NECAB1 (N-terminal EF-hand calcium binding protein 1), Macaca fascicularis

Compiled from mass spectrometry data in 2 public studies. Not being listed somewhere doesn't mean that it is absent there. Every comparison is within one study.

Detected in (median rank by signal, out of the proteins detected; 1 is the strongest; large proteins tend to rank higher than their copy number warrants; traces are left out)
• cerebral cortex | rank 2100 of 5300 (1 study)
• spinal cord | rank 3500 of 5200 (1 study)

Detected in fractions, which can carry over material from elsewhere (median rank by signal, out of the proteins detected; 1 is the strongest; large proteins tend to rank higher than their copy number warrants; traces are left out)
• cerebral cortex, synaptosomes | rank 2200 of 7900 (1 study)